**Macaca mulatta SEMA7A, Semaphorin 7A**

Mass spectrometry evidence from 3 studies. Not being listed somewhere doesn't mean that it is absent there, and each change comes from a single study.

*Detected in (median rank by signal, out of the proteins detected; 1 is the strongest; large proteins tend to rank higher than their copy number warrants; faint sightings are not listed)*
- cerebrospinal fluid — no. 140 of 750 (1 study)
- seminal plasma — no. 1100 of 1600 (1 study)

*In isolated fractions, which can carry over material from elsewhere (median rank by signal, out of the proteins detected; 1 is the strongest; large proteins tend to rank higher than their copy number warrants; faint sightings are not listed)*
- amniotic fluid, depleted of abundant proteins — no. 190 of 1300 (1 study)

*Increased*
- gestation day 135 vs day 85 — albumin-depleted amniotic fluid from pregnant rhesus macaques — 1.7-fold (n=7)